# CPR2, Peptidyl-prolyl cis-trans isomerase B, Saccharomyces cerevisiae

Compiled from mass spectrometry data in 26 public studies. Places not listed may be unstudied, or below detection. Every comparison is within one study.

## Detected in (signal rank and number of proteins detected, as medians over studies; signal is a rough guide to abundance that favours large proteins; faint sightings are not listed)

* colonies: no. 850 of 2500 (1 study)
* cultured cells: no. 2100 of 4000 (19 studies, middle half 1500 to 2500)

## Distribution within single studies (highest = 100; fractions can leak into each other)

* fractions of cultured cells: 30 kDa filter retentate 100, 50 kDa filter retentate 47, 100 kDa filter retentate 10

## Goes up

* tunicamycin (4 h) vs untreated, in wild-type Saccharomyces cerevisiae cells grown in SCD medium: 2.6× (n=4)
* tunicamycin (4 h) vs untreated, in rpn4 deletion cells, in wild-type Saccharomyces cerevisiae cells grown in SCD medium: 2.1× (n=4)
* 10 h vs 0 h in sporulation medium, in diploid SK1 budding yeast cells: 2.1× (n=3)
* 8 mM DTT (2 h) vs untreated, in whole-cell homogenate of Saccharomyces cerevisiae (strain SSY122) cells grown in SCD medium: 3.4× (n=3)
* 2 ug/ml tunicamycin (3 h) vs untreated, in whole-cell homogenate of Saccharomyces cerevisiae (strain SSY122) cells grown in SCD medium: 4.4× (n=3)
* prior heat shock vs no heat shock, 1 h glucose starvation, in haploid Saccharomyces cerevisiae cells grown in SCD medium: 3.5× (n=4)
* prior heat shock vs no heat shock, 20 h glucose starvation, in haploid Saccharomyces cerevisiae cells grown in SCD medium: 3.2× (n=4)
* prior heat shock vs no heat shock, 1 h glucose starvation with antimycin A, in haploid Saccharomyces cerevisiae cells grown in SCD medium: 1.9× (n=4)
* prior heat shock vs no heat shock, 20 h glucose starvation with antimycin A, in haploid Saccharomyces cerevisiae cells grown in SCD medium: 1.8× (n=4)

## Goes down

* whi2 deletion vs wild type, in Saccharomyces cerevisiae P1 strain colonies grown 4 days on GMA medium: 6.4× (n=3)
* psr1 psr2 double deletion vs wild type, in Saccharomyces cerevisiae P1 strain colonies grown 4 days on GMA medium: 7.7× (n=3)
* tryptophan-lacking vs tryptophan-containing medium, both in hydroxyurea, in ymr1∆ inp53∆ mutant Saccharomyces cerevisiae cells: 6.9× (n=3)
* ubc4 deletion vs wild type, in exponentially growing Saccharomyces cerevisiae W303 cells in YEPD medium at 25 °C: 1.5× (n=3)
* 2 h glycerol at 37°C vs glucose, wild type, in Saccharomyces cerevisiae BY4741 cells: 2.5× (n=4)
* glucose starvation in SC medium for 20 h vs exponential growth in glucose medium, in haploid Saccharomyces cerevisiae cells grown in SCD medium: 2.8× (n=4)